Natriuretic peptides B (Nppb), Mus musculus

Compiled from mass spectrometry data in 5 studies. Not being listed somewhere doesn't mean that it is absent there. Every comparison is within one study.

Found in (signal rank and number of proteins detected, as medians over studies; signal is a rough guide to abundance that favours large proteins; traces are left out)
  right atrium	#2600 of 5500 (1 study)
  left atrium	#2800 of 5500 (1 study)
  heart	#2700 of 4200 (2 studies)

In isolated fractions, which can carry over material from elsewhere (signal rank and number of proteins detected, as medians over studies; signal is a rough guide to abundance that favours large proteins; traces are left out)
  keratinocytes, culture medium	#28 of 330 (1 study)

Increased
  AAV wild-type Rbm20 vs PBS, in wild-type mice [hearts of mice]: 4.5× (n=4)
  Rbm20-R636Q homozygous (DCM) vs wild type, both given PBS [hearts of mice]: 3.1× (n=4)

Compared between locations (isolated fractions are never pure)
  right atrium vs right ventricle [heart tissue of mice]: 6.8× higher (n=3)